## ube2l3a, E2 ubiquitin-conjugating enzyme, Danio rerio

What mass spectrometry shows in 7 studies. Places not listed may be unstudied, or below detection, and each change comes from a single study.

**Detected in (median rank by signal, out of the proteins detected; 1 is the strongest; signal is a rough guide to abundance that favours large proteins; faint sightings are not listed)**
ventricle  no. 620 of 5000 (1 study)
atrium  no. 710 of 5300 (1 study)
heart  no. 370 of 1200 (1 study)
sperm  no. 780 of 4700 (1 study)
embryo  no. 740 of 3800 (1 study)
larval trunk  no. 960 of 5700 (1 study)
liver  no. 1600 of 5200 (1 study)
larva  no. 3000 of 6000 (1 study)